== Chitin elicitor receptor kinase 1 (CERK1), Arabidopsis thaliana ==

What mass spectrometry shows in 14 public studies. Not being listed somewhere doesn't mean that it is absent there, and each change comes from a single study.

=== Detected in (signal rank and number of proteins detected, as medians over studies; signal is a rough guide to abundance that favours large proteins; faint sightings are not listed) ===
root: no. 1700 of 7600 (3 studies, 1500 to 3900)
leaf: no. 1900 of 3700 (1 study)
shoot: no. 3300 of 6100 (2 studies, 2300 to 4300)
seedling: no. 3000 of 5100 (4 studies, 2600 to 3500)
whole plant: no. 4500 of 7600 (2 studies, 3100 to 5800)
seed: no. 5100 of 7800 (1 study)

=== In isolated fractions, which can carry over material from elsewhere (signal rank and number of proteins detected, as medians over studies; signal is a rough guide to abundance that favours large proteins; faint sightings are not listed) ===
root, plasma membrane: no. 760 of 4800 (1 study)
chloroplasts: no. 1000 of 3700 (1 study)

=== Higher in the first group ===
pNHP2 line vs wild type — leaves of 28-day-old Arabidopsis thaliana plants — quantified only in pNHP2 (n=3)
snap33-1 mutant vs wild type — 12-day-old Arabidopsis thaliana seedlings — 2.3x (n=3)
carbon starvation vs control with carbon — Arabidopsis thaliana Col-0 plants — 1.9x (n=4)
nitrogen starvation vs control with nitrogen — Arabidopsis thaliana Col-0 plants — 1.8x (n=4)
carbon starvation vs control with carbon, in atg5 knockout — Arabidopsis thaliana plants — 1.8x (n=4)
nitrogen starvation vs control with nitrogen, in atg5 knockout — Arabidopsis thaliana plants — 4.6x (n=4)
nitrogen starvation vs control with nitrogen, in atg7 knockout — Arabidopsis thaliana plants — quantified only in atg7 N starvation (n=4)